# Best2, Bestrophin-2, Mus musculus [Q8BGM5]

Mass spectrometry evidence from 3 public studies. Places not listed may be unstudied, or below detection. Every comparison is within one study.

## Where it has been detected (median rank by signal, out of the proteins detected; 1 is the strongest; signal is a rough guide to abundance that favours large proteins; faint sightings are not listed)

  intestinal epithelial cells	no. 5000 of 7300 (1 study)

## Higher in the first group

  EpCAM+ colonic epithelial cells sorted from distal colon of C57BL/6 mice; C. rodentium-attached vs non-attached cells, CRM12 infection at 6 dpi: 1.5x (n=3)
  intestinal crypts from 100-day-old Apc+/Min mice; Stard7 intestinal epithelial knockout vs Stard7 floxed control, in Apc+/Min mice: 3.3x (n=5)